PC P-34:3

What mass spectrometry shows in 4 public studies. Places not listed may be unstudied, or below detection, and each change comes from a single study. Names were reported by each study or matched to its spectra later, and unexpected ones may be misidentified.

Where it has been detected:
* blood plasma (Canis lupus familiaris) | 1 study
* SKOV3IP1 cells (Homo sapiens) | 1 study
* blood serum (Mus musculus) | 1 study
* cultured cells (Trypanosoma brucei brucei) | 1 study

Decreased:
* tetracosactide (25 weeks) vs before treatment — blood plasma of fasted adult Beagle dogs in the tetracosactide study — 2.4× (n=6)
* high-fat diet vs chow diet, both with plain water — serum of adult male C57BL/6 mice — 2.9× (n=11)
* MMV688797 (0.5 µM, 5 h) vs DMSO — cultured bloodstream-form Trypanosoma brucei brucei strain 427 cells — 3.8× (n=4)
* MMV689029 (0.5 µM, 5 h) vs DMSO — cultured bloodstream-form Trypanosoma brucei brucei strain 427 cells — 2.5× (n=4)